**Sus scrofa H2AC15 (Histone H2A)**

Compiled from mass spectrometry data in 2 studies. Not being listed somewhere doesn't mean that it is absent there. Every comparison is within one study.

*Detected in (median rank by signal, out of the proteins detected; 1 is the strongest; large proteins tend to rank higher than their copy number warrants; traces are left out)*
• feces (microbial community with Sus scrofa domesticus) | #42 of 160 (1 study)
• small intestine submucosa | #210 of 1300 (1 study)
• vocal fold | #300 of 1600 (1 study)

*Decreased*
• decellularized vs native tissue, in decellularized extracellular matrix from pig vocal fold vs native vocal fold tissue of pig: 4.1× (n=6)